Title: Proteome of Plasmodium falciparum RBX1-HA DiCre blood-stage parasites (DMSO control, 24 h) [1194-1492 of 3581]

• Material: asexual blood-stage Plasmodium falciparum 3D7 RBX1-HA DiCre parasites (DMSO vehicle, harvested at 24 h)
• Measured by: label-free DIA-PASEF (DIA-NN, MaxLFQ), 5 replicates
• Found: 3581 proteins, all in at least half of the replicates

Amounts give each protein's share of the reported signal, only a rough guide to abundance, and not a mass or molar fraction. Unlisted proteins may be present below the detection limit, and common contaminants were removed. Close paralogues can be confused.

1194. PF3D7_0110500, Bromodomain protein, putative | 100 ppm
1195. PF3D7_1421000, DIX domain-containing protein, putative | 100 ppm
1196. LipL1, Lipoate--protein ligase 1 | 100 ppm
1197. PF3D7_1114200, GTPase-activating protein, putative | 100 ppm
1198. PF3D7_0830300, Sporozoite invasion-associated protein 2 | 100 ppm
1199. PF3D7_0817300, Asparagine-rich antigen | 100 ppm
1200. PF3D7_0927100, Uncharacterized protein | 100 ppm
1201. PF3D7_1316500, Pre-mRNA-processing factor 40, putative | 100 ppm
1202. PF3D7_1406700, Vacuolar protein sorting-associated protein 29 | 100 ppm
1203. PF3D7_1205700, hydroxyacylglutathione hydrolase | 100 ppm
1204. PF3D7_1241900, Tetratricopeptide repeat protein, putative | 100 ppm
1205. PF3D7_0222100, Pfmc-2TM Maurer's cleft two transmembrane protein | 100 ppm
1206. PF3D7_1148700, Plasmodium RESA N-terminal domain-containing protein | 100 ppm
1207. PF3D7_1409600, Phosphoglycerate mutase | 100 ppm
1208. RTCB, RNA-splicing ligase RtcB homolog | 100 ppm
1209. PF3D7_1302100, Gamete antigen 27/25 | 100 ppm
1210. PF3D7_0527600, DNA polymerase delta subunit 3 | 100 ppm
1211. PF3D7_1202700, AATF leucine zipper-containing domain-containing protein | 100 ppm
1212. PF3D7_1345900, Kinetochore protein SPC25 | 100 ppm
1213. PF3D7_0822800, U5 small nuclear ribonucleoprotein 40 kDa protein, putative | 100 ppm
1214. PF3D7_1121100, Uncharacterized protein | 100 ppm
1215. PF3D7_1013600, Uncharacterized protein | 100 ppm
1216. PF3D7_1215900, Serpentine receptor, putative | 100 ppm
1217. PF3D7_1202100.1, SRAP domain-containing protein, putative | 100 ppm
1218. PF3D7_0728800, Uncharacterized protein | 100 ppm
1219. PF3D7_1432800, HP12 protein homolog, putative | 100 ppm
1220. PF3D7_1225200, SANT domain-containing protein | 100 ppm
1221. PF3D7_1242900, Mitochondrial import inner membrane translocase subunit | 100 ppm
1222. PF3D7_0505200, Actin-like protein, putative | 100 ppm
1223. PF3D7_1006500, Uncharacterized protein | 100 ppm
1224. PF3D7_1351100, Uncharacterized protein | 100 ppm
1225. PF3D7_0825500, Protein KRI1, putative | 100 ppm
1226. PF3D7_1201500, GPN-loop GTPase 1 | 100 ppm
1227. PF3D7_1224400, WD repeat-containing protein, putative | 100 ppm
1228. PF3D7_1353700, Reactive oxygen species modulator 1, putative | 100 ppm
1229. PF3D7_1018300, Peptidase, putative | 100 ppm
1230. PF3D7_0417400, Uncharacterized protein | 100 ppm
1231. PF3D7_1434700, Mitochondrial import inner membrane translocase subunit TIM17, putative | 100 ppm
1232. PF3D7_1462700, Cytochrome c1, putative | 100 ppm
1233. PF3D7_0409500, NAD(P)-binding protein, putative | 100 ppm
1234. PF3D7_1213900, Translation initiation factor eIF2B subunit epsilon | 99 ppm
1235. PF3D7_1308900, mRNA-decapping enzyme 2, putative | 99 ppm
1236. PF3D7_1456700, Armadillo repeat protein | 99 ppm
1237. PF3D7_1324800, Dihydrofolate synthase/folylpolyglutamate synthase | 99 ppm
1238. PF3D7_0411100, Mediator of RNA polymerase II transcription subunit 8, putative | 99 ppm
1239. PF3D7_1004500, Uncharacterized protein | 99 ppm
1240. PF3D7_1421500, Mitochondrial import inner membrane translocase subunit | 99 ppm
1241. PF3D7_1301600, Erythrocyte binding antigen-140 | 98 ppm
1242. PF3D7_1010100, PI31 domain-containing protein, putative | 98 ppm
1243. PF3D7_1343300, CDT1-like protein, putative | 98 ppm
1244. PF3D7_0826500, RING-type E3 ubiquitin transferase | 98 ppm
1245. PF3D7_1249800, THO complex subunit 2, putative | 98 ppm
1246. PF3D7_0804800, Peptidyl-prolyl cis-trans isomerase | 98 ppm
1247. PF3D7_1125100, ATP synthase F0 subunit b-like protein, putative | 98 ppm
1248. PF3D7_1448000, U3 small nucleolar RNA-associated protein 12, putative | 98 ppm
1249. PF3D7_0726500, Ubiquitin carboxyl-terminal hydrolase, putative | 98 ppm
1250. PF3D7_1201100, RESA-like protein with PHIST and DnaJ domains | 97 ppm
1251. PF14_0322, Queuine tRNA-ribosyltransferase-like protein | 97 ppm
1252. PF3D7_1142400, coproporphyrinogen oxidase | 97 ppm
1253. PF3D7_1231600, RNA helicase | 97 ppm
1254. PF3D7_1027400, DNA-directed RNA polymerase II subunit RPB7, putative | 97 ppm
1255. PLSCR, Phospholipid scramblase | 97 ppm
1256. PF3D7_1211200, Uncharacterized protein | 97 ppm
1257. PF3D7_0508700, Pre-mRNA-processing ATP-dependent RNA helicase PRP5, putative | 97 ppm
1258. PF3D7_1431600, Succinate--CoA ligase [ADP-forming] subunit beta, mitochondrial | 97 ppm
1259. PF3D7_1212500, Glycerol-3-phosphate 1-O-acyltransferase | 97 ppm
1260. PF3D7_0710700, Uncharacterized protein | 96 ppm
1261. PF3D7_0104800, Novel putative transporter 1, putative | 96 ppm
1262. PF3D7_1311200, Alternative splicing regulator, putative | 96 ppm
1263. PF3D7_0218400, ATP-dependent RNA helicase DDX47, putative | 96 ppm
1264. PF3D7_0729300, 60S ribosomal export protein NMD3, putative | 96 ppm
1265. PF3D7_0102500, Erythrocyte binding antigen-181 | 96 ppm
1266. PF3D7_0110400, DNA-directed RNA polymerase II subunit RPB9, putative | 96 ppm
1267. PF3D7_1148000, Serine/threonine protein kinase, putative | 96 ppm
1268. PF3D7_1233600, RING-type E3 ubiquitin transferase | 96 ppm
1269. PF3D7_0311600, Dolichyl-diphosphooligosaccharide--protein glycosyltransferase subunit 1 | 96 ppm
1270. VPS26, Vacuolar protein sorting-associated protein 26 | 96 ppm
1271. PF3D7_0509000, Alpha-soluble NSF attachment protein, putative | 95 ppm
1272. PF3D7_0112000, TatD-like deoxyribonuclease | 95 ppm
1273. PF3D7_1439400, Cytochrome b-c1 complex subunit Rieske, putative | 95 ppm
1274. PFI0700c, tRNA (guanine(37)-N(1))-methyltransferase | 95 ppm
1275. PF3D7_0304500, 1-cys-glutaredoxin-like protein-1 | 95 ppm
1276. PF3D7_0529500, Cell cycle regulator protein, putative | 95 ppm
1277. PF3D7_0507800, Uncharacterized protein | 95 ppm
1278. PF3D7_1476300, Plasmodium RESA N-terminal domain-containing protein | 95 ppm
1279. PF3D7_1033600, Pre-mRNA-splicing factor CEF1, putative | 95 ppm
1280. PF3D7_0424500, non-specific serine/threonine protein kinase | 95 ppm
1281. PF3D7_1136600, Uncharacterized protein | 95 ppm
1282. PF3D7_1207100, Small subunit rRNA processing factor, putative | 94 ppm
1283. PF3D7_1311300, ATP synthase subunit gamma | 94 ppm
1284. PF3D7_1470600, RAP protein, putative | 94 ppm
1285. PF3D7_1342100, Aconitate hydratase | 94 ppm
1286. PF3D7_0603500, Cation/H+ antiporter | 94 ppm
1287. PF3D7_1472900, Dihydroorotase, putative | 94 ppm
1288. PF3D7_0818500, Zinc finger protein, putative | 94 ppm
1289. PF3D7_0312500, Major facilitator superfamily-related transporter, putative | 94 ppm
1290. PF3D7_0909600, Uncharacterized protein | 94 ppm
1291. PF3D7_0912800, tRNA (adenine(58)-N(1))-methyltransferase non-catalytic subunit TRM6 | 93 ppm
1292. PF3D7_1368400, Ribosomal protein L1, putative | 93 ppm
1293. ICP, Falstatin | 93 ppm
1294. PF3D7_1128400, Bifunctional farnesyl/geranylgeranyl diphosphate synthase | 93 ppm
1295. PF3D7_0214400, Protein LTV1 homolog | 93 ppm
1296. PF3D7_0717900, Thioredoxin-like protein | 92 ppm
1297. PF3D7_0410800, Asparagine-rich protein | 92 ppm
1298. PF3D7_1108000, IWS1-like protein, putative | 92 ppm
1299. PF3D7_0715900, Cation diffusion facilitator family protein, putative | 92 ppm
1300. PF3D7_1225500, Small subunit rRNA processing factor, putative | 92 ppm
1301. PF3D7_1434000, CCR4-associated factor 16, putative | 92 ppm
1302. PF3D7_0616200, Kinetochore protein NDC80 | 92 ppm
1303. PF3D7_0916500, Ubiquitin fusion degradation protein 1 | 92 ppm
1304. PF3D7_0818800, U3 small nucleolar ribonucleoprotein protein IMP4, putative | 92 ppm
1305. PF3D7_0307500, Protein FAM33A | 91 ppm
1306. PF3D7_1317900, Nucleolar complex protein 4, putative | 91 ppm
1307. PF3D7_1012300, Cytochrome b-c1 complex subunit 7, putative | 91 ppm
1308. PF3D7_1432700, protein-L-isoaspartate(D-aspartate) O-methyltransferase | 91 ppm
1309. PF3D7_1219600, Phospholipid-transporting ATPase | 90 ppm
1310. PFS38, Merozoite surface protein P38 | 90 ppm
1311. PF3D7_0828300, Uncharacterized protein | 90 ppm
1312. PF3D7_0901800, Uncharacterized protein | 90 ppm
1313. PF3D7_1020000, RNA-binding protein 34, putative | 90 ppm
1314. PF3D7_1142100, J domain-containing protein | 90 ppm
1315. PF3D7_1217900, PPPDE peptidase domain-containing protein, putative | 90 ppm
1316. PF3D7_1442900, Protein transport protein SEC7, putative | 90 ppm
1317. PF3D7_0630900, ATP-dependent RNA helicase | 90 ppm
1318. PF3D7_1006600, Phosducin-like protein 3, putative | 90 ppm
1319. PF3D7_1142700, Methyltransferase, putative | 90 ppm
1320. ARG, Arginase | 90 ppm
1321. PF3D7_1232200, Dihydrolipoyl dehydrogenase | 90 ppm
1322. PF3D7_1119500, AP-4 complex subunit mu, putative | 90 ppm
1323. prx, Peroxiredoxin | 89 ppm
1324. PF3D7_1356200, Mitochondrial import inner membrane translocase subunit TIM23, putative | 89 ppm
1325. PF41, Merozoite surface protein P41 | 89 ppm
1326. PF3D7_0628600, DNA methyltransferase 1-associated protein 1, putative | 89 ppm
1327. PF3D7_1422400, Nrap protein domain-containing protein | 88 ppm
1328. PF3D7_1412600, Deoxyhypusine synthase | 88 ppm
1329. PF3D7_0711700, Erythrocyte membrane protein 1, PfEMP1 | 88 ppm
1330. PF3D7_1110500, Vacuolar protein sorting-associated protein 35 | 88 ppm
1331. PF3D7_0617100, AP-2 complex subunit alpha, putative | 88 ppm
1332. PF3D7_1107400, DNA repair protein RAD51 homolog | 88 ppm
1333. PF3D7_1008100, Zinc finger protein, putative | 88 ppm
1334. PF3D7_1401600, Plasmodium RESA N-terminal domain-containing protein | 88 ppm
1335. PF3D7_0613700, Syntaxin-binding protein, putative | 88 ppm
1336. PF3D7_1354200, Phosphoinositide phosphatase SAC1 | 87 ppm
1337. PF3D7_1475600, Bromodomain protein, putative | 87 ppm
1338. PF3D7_1208600, Mitochondrial import inner membrane translocase subunit | 87 ppm
1339. PF3D7_1034400, Succinate dehydrogenase [ubiquinone] flavoprotein subunit, mitochondrial | 87 ppm
1340. PF3D7_0610500, peptidyl-tRNA hydrolase | 87 ppm
1341. PFC0810c, Uncharacterized protein PFC0810c | 87 ppm
1342. PF3D7_1328400, DUF1279 domain-containing protein | 87 ppm
1343. PF3D7_0411900, DNA polymerase | 87 ppm
1344. PF3D7_1315000, Uncharacterized protein | 87 ppm
1345. PF3D7_1372400, Acyl-CoA synthetase | 87 ppm
1346. PK4, Eukaryotic translation initiation factor 2-alpha kinase PK4 | 87 ppm
1347. PF3D7_0910400, Selenide water dikinase, putative | 86 ppm
1348. PF3D7_1419400, Uncharacterized protein | 86 ppm
1349. PF3D7_0910800, Cytosolic Fe-S cluster assembly factor NBP35, putative | 86 ppm
1350. PF3D7_0801500, Nucleolar protein 10, putative | 86 ppm
1351. PF3D7_1222100, Uncharacterized protein | 86 ppm
1352. PF3D7_0521400, SUN domain-containing protein | 86 ppm
1353. PF3D7_1433400, Zinc finger protein, putative | 86 ppm
1354. PF3D7_1456500, SCD domain-containing protein | 86 ppm
1355. PF3D7_0916800, Uncharacterized protein | 86 ppm
1356. PF3D7_1017600, Inhibitor of growth protein N-terminal histone-binding domain-containing protein | 86 ppm
1357. PF3D7_1429600, Endoplasmic reticulum transmembrane protein | 86 ppm
1358. PF3D7_0914400, At4g15545-like C-terminal domain-containing protein | 86 ppm
1359. PF3D7_0526500, Suppressor of forked domain-containing protein | 85 ppm
1360. PF3D7_1461200, U3 small nucleolar ribonucleoprotein protein IMP3, putative | 85 ppm
1361. PF3D7_1107200, CCZ1/INTU/HSP4 first Longin domain-containing protein | 85 ppm
1362. PF3D7_1461600, Splicing factor 3B subunit 2, putative | 85 ppm
1363. PF3D7_1440100, Rad21/Rec8-like protein N-terminal domain-containing protein | 85 ppm
1364. PF3D7_0216400, Vacuolar protein sorting-associated protein 45 | 85 ppm
1365. PF3D7_0321500, Peptidase, putative | 85 ppm
1366. PF3D7_0529400.1, Uncharacterized protein | 84 ppm
1367. PF08_0084, U1 small nuclear ribonucleoprotein C | 84 ppm
1368. PF3D7_1213200, Mediator of RNA polymerase II transcription subunit 18, putative | 84 ppm
1369. PF3D7_0616300, Uncharacterized protein | 84 ppm
1370. PF3D7_1340700, Ras-related protein Rab-11B | 84 ppm
1371. PF3D7_1029400, LEM3/CDC50 family protein, putative | 83 ppm
1372. PF3D7_0917500, J domain-containing protein | 83 ppm
1373. PF3D7_1404500, rRNA biogenesis protein RRP5, putative | 83 ppm
1374. PF3D7_1239200, AP2 domain transcription factor, putative | 83 ppm
1375. PF3D7_1022600, Kelch protein K10 | 83 ppm
1376. PF3D7_1359000, Uncharacterized protein | 83 ppm
1377. PF3D7_0409100, U4/U6 small nuclear ribonucleoprotein PRP31, putative | 83 ppm
1378. PF3D7_0813200, Nuclear migration protein nudC | 83 ppm
1379. PF3D7_0528000, Proteasome maturation factor UMP1, putative | 83 ppm
1380. PF3D7_1363400, Polyubiquitin binding protein, putative | 83 ppm
1381. PF3D7_0827000, ATP-dependent RNA helicase DBP10, putative | 83 ppm
1382. PF3D7_1472200, histone deacetylase | 83 ppm
1383. PF3D7_1203200, Signal recognition particle 14 kDa protein | 83 ppm
1384. PF3D7_1471000, RNA 3'-terminal phosphate cyclase-like protein, putative | 83 ppm
1385. PF3D7_0420400, Ribosome-recycling factor | 82 ppm
1386. PIP5K, Phosphatidylinositol 4-phosphate 5-kinase | 82 ppm
1387. RBM22, Pre-mRNA-splicing factor RBM22 homolog | 82 ppm
1388. PF3D7_1127500, Protein disulfide-isomerase, putative | 82 ppm
1389. PF3D7_0516700, Ubiquitin carboxyl-terminal hydrolase 2, putative | 82 ppm
1390. PF3D7_0933200, Calcyclin-binding protein, putative | 82 ppm
1391. PF3D7_0722500, Pre-mRNA-splicing factor CWC15, putative | 82 ppm
1392. PF3D7_0820700, 2-oxoglutarate dehydrogenase E1 component | 82 ppm
1393. PF3D7_0719300, Actin-related protein, putative | 82 ppm
1394. PF3D7_1028300, rRNA-processing protein EBP2, putative | 82 ppm
1395. PF3D7_1317300, RRM domain-containing protein | 81 ppm
1396. PF3D7_0811300, CCR4-associated factor 1 | 81 ppm
1397. PF3D7_0731100, EMP1-trafficking protein | 81 ppm
1398. PF3D7_1470700, Asparagine-rich protein | 81 ppm
1399. PF3D7_1315600, CDP-diacylglycerol--inositol 3-phosphatidyltransferase | 81 ppm
1400. PF3D7_0624400, Uncharacterized protein | 81 ppm
1401. PF3D7_0827300, Uncharacterized protein | 81 ppm
1402. PF3D7_1139900, ER membrane protein complex subunit 8, putative | 81 ppm
1403. PF3D7_0615400, Ribonuclease, putative | 80 ppm
1404. PF3D7_0704400, Phosphoinositide-binding protein, putative | 80 ppm
1405. PF3D7_1023200, Orotidine 5'-phosphate decarboxylase | 80 ppm
1406. PF3D7_0820200, CDP-diacylglycerol--glycerol-3-phosphate 3-phosphatidyltransferase | 80 ppm
1407. PF3D7_1473700, Nucleoporin NUP116/NSP116, putative | 79 ppm
1408. PF3D7_1313800, Uncharacterized protein | 79 ppm
1409. PF3D7_1402500, Ribosomal protein S27a, putative | 79 ppm
1410. PF3D7_0528700, Peptidyl-prolyl cis-trans isomerase | 79 ppm
1411. PF3D7_0524600, 50S ribosomal protein L12, apicoplast, putative | 79 ppm
1412. PF3D7_0729400, Ribosome biogenesis protein BRX1, putative | 79 ppm
1413. PF3D7_1337300, Exoribonuclease, putative | 79 ppm
1414. PF3D7_0936600, Plasmodium RESA N-terminal domain-containing protein | 79 ppm
1415. PF3D7_0921200, Uncharacterized protein | 79 ppm
1416. PF3D7_0808100, AP-3 complex subunit delta, putative | 79 ppm
1417. PF3D7_1465200, Mediator of RNA polymerase II transcription subunit 4, putative | 79 ppm
1418. PF3D7_0818700, DNA helicase, putative | 79 ppm
1419. PF3D7_1339300, Uncharacterized protein | 79 ppm
1420. PF3D7_1328500, Alpha/beta-hydrolase, putative | 78 ppm
1421. PF3D7_0315400, Uncharacterized protein | 78 ppm
1422. PF3D7_0530200, Phosphoenolpyruvate/phosphate translocator | 78 ppm
1423. PF3D7_1032100, mRNA-decapping enzyme subunit 1, putative | 78 ppm
1424. PF3D7_1443400, WD repeat-containing protein | 78 ppm
1425. PF3D7_0921800, Ribosome production factor 1, putative | 78 ppm
1426. PF3D7_1322200, TOG domain-containing protein | 77 ppm
1427. PF3D7_0823100, RWD domain-containing protein, putative | 77 ppm
1428. PF3D7_1133900, Uncharacterized protein | 77 ppm
1429. PF3D7_1406000, RNA-binding protein 8A, putative | 77 ppm
1430. PF3D7_0904100, AP-4 complex subunit epsilon, putative | 77 ppm
1431. PF3D7_0824900, Uncharacterized protein | 77 ppm
1432. PF3D7_1316100, Kinase | 77 ppm
1433. PF3D7_0212900, Arginyl-tRNA--protein transferase | 77 ppm
1434. PF3D7_0526700, Uncharacterized protein | 77 ppm
1435. PF3D7_1011200.1, BET1-like protein, putative | 77 ppm
1436. PF3D7_1455200.1, Methyltransferase, putative | 77 ppm
1437. PF3D7_1338700, Uncharacterized protein | 77 ppm
1438. PF3D7_0708300, non-specific serine/threonine protein kinase | 77 ppm
1439. MAL13P1.96, Structural maintenance of chromosomes protein 2 | 77 ppm
1440. PF3D7_0704600, HECT-type E3 ubiquitin transferase | 77 ppm
1441. PF3D7_0720700, Phosphoinositide-binding protein, putative | 77 ppm
1442. PF3D7_1110200, Pre-mRNA-processing factor 6, putative | 76 ppm
1443. FEN1, Flap endonuclease 1 | 76 ppm
1444. PF3D7_1250700, Transcription initiation factor IIA subunit 2, putative | 76 ppm
1445. PF3D7_0502400, Merozoite surface protein 8 | 76 ppm
1446. PF3D7_1319400, Uncharacterized protein | 76 ppm
1447. MyoA, Myosin-A | 76 ppm
1448. PF3D7_0303600, Plasmoredoxin | 76 ppm
1449. PF3D7_1412700, AAA family ATPase, putative | 76 ppm
1450. PF3D7_0723400, Uncharacterized protein | 75 ppm
1451. PF3D7_0618000, CCAAT-box DNA binding protein subunit B | 75 ppm
1452. PF3D7_1326300, RNA-binding protein, putative | 75 ppm
1453. PF3D7_1447400, Uncharacterized protein | 75 ppm
1454. PF3D7_1017000, DNA polymerase | 75 ppm
1455. PF3D7_1122100, GPI transamidase component GPI16, putative | 75 ppm
1456. PF3D7_1009400, Zinc finger protein, putative | 75 ppm
1457. PF3D7_0808300, Ubiquitin regulatory protein, putative | 75 ppm
1458. PF3D7_1346500, Uncharacterized protein | 75 ppm
1459. PF3D7_1437700, Succinyl-CoA ligase, putative | 75 ppm
1460. PF3D7_0726400, Uncharacterized protein | 75 ppm
1461. PF3D7_1409300, DNA damage-inducible protein 1, putative | 75 ppm
1462. PF3D7_0716100, Protein SDA1, putative | 75 ppm
1463. PF3D7_1022000, RNA-binding protein, putative | 75 ppm
1464. PF3D7_1218300, AP-2 complex subunit mu, putative | 75 ppm
1465. PF3D7_0819100, BRIX domain, putative | 75 ppm
1466. PF3D7_1130500, Conserved oligomeric Golgi complex subunit 2, putative | 75 ppm
1467. PF3D7_0319700, ABC transporter I family member 1, putative | 75 ppm
1468. PF3D7_0611900, Lsm12, putative | 75 ppm
1469. PF3D7_1333700, Histone H3-like centromeric protein CSE4 | 75 ppm
1470. PF3D7_0920900, U4/U6 snRNA-associated-splicing factor, putative | 75 ppm
1471. PF3D7_0520200, Mediator of RNA polymerase II transcription subunit 17, putative | 74 ppm
1472. PF3D7_0903300, Uncharacterized protein | 74 ppm
1473. PF3D7_1472300, Intimal thickness related receptor IRP domain-containing protein | 74 ppm
1474. PF3D7_1237800, Ubiquitin-like modifier HUB1, putative | 74 ppm
1475. PF3D7_1352800, Vacuolar fusion protein MON1, putative | 74 ppm
1476. PF3D7_0831600, Cytoadherence linked asexual protein 8 | 74 ppm
1477. PF3D7_1441100, KS1 protein | 74 ppm
1478. PF3D7_0220600, Exported protein (Hyp9) | 74 ppm
1479. PF3D7_1431300, Large subunit GTPase 1, putative | 74 ppm
1480. PF3D7_0218200, SUZ domain-containing protein, putative | 73 ppm
1481. PF3D7_0722600, U3 small nucleolar RNA-associated protein 7, putative | 73 ppm
1482. PF3D7_1479000, Acyl-CoA synthetase | 73 ppm
1483. PF3D7_1039700, Pfmc-2TM Maurer's cleft two transmembrane protein | 73 ppm
1484. PF3D7_0824800, Uncharacterized protein | 73 ppm
1485. PF3D7_1206600, DNA-directed RNA polymerase subunit beta | 73 ppm
1486. PF3D7_0805500, Uncharacterized protein | 73 ppm
1487. PF3D7_0529900, RING zinc finger protein, putative | 73 ppm
1488. PF3D7_1235500, mRNA methyltransferase, putative | 73 ppm
1489. PF3D7_0416400, histone acetyltransferase | 73 ppm
1490. PF3D7_0812100, Proteasome activator complex subunit 4, putative | 73 ppm
1491. PF3D7_0519600, Zinc finger protein, putative | 73 ppm
1492. PF3D7_0109950, Uncharacterized protein | 73 ppm